## HNRNPH2, Heterogeneous nuclear ribonucleoprotein H2, Sus scrofa

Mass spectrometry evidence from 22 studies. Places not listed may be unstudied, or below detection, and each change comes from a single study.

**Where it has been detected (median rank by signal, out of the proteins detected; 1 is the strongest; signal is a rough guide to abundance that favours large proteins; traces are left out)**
cecum: no. 190 of 3500 (1 study)
proximal colon: no. 310 of 3500 (1 study)
jejunum: no. 380 of 3500 (1 study)
jejunum (Sus scrofa domesticus with Porcine epidemic diarrhea virus): no. 230 of 1300 (1 study)
jejunum: no. 310 of 1300 (1 study)
ileum: no. 510 of 3300 (1 study)
distal colon: no. 560 of 3200 (1 study)
duodenum: no. 590 of 3500 (1 study)
pancreas: no. 910 of 6500 (2 studies, 190 to 1600)
IPEC-J2 cells: no. 610 of 2000 (1 study)
pancreatic ductal organoids: no. 1200 of 8300 (1 study)
anterior pituitary cells: no. 1100 of 6400 (1 study)
lung: no. 930 of 4200 (2 studies, 670 to 1200)
IPEC-J2 cells (Sus scrofa with Salmonella enterica): no. 740 of 2100 (1 study)
liver: no. 1300 of 5600 (1 study)
granulosa cells: no. 1100 of 3700 (2 studies, 890 to 1200)
stomach fundus: no. 930 of 2400 (1 study)
peripheral blood mononuclear cells: no. 1200 of 2800 (1 study)
airway leukocytes: no. 1100 of 2400 (1 study)
lung lower lobe: no. 1300 of 3200 (1 study)
lung: no. 1300 of 2800 (2 studies, 380 to 2200)
stomach pylorus: no. 1400 of 3000 (1 study)
longissimus dorsi muscle: no. 1900 of 5100 (1 study)
lung upper lobe: no. 1400 of 2900 (1 study)
heart left ventricle: no. 2000 of 3500 (1 study)
skeletal muscle: no. 1900 of 3000 (1 study)
pituitary gland: no. 2900 of 6400 (1 study)
cerebral cortex: no. 2500 of 4600 (1 study)
caudate nucleus: no. 2700 of 5100 (1 study)
endometrium: no. 3400 of 5100 (1 study)

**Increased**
skeletal muscle (tibialis cranialis) of 3.5-month-old pigs | Duchenne muscular dystrophy model (DMD exon 52 deletion) vs wild type | 1.6-fold (n=3)

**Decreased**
longissimus dorsi muscle of large-body Lijiang pigs | 6 months vs 0 months old, large-body Lijiang pigs | 2.2-fold (n=3)
longissimus dorsi muscle of small-body Lijiang pigs | 6 months vs 0 months old, small-body Lijiang pigs | 1.7-fold (n=3)